# Arabidopsis thaliana Protein PIN-LIKES 5 (PILS5)

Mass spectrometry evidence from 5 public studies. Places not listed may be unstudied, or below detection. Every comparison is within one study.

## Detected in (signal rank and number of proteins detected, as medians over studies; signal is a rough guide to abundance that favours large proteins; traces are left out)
root  rank 1900 of 6600 (3 studies, 1100 to 2100)

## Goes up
8-day-old dark-grown seedlings of Arabidopsis thaliana; lon1-1 mutant vs wild type Col-0: 2× (n=3)

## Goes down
whole seedlings of Arabidopsis thaliana Col-0 grown 3 days in the dark; 24 h white light vs 0 h (etiolated): 2.5× (n=3)
whole seedlings of Arabidopsis thaliana Col-0 grown 3 days in the dark; 72 h white light vs 0 h (etiolated): 4× (n=3)
whole seedlings of Arabidopsis thaliana Col-0 grown 3 days in the dark; 96 h white light vs 0 h (etiolated): 3.4× (n=3)